**Vasorin (VASN) in Equus caballus**

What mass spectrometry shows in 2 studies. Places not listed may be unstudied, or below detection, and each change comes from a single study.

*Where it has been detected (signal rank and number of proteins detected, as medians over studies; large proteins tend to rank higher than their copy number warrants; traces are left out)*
  common digital extensor tendon; rank 930 of 3800 (1 study)
  superficial digital flexor tendon; rank 1100 of 4600 (1 study)
  deep digital flexor tendon; rank 1300 of 3900 (1 study)
  myofibroblasts; rank 1300 of 3200 (1 study)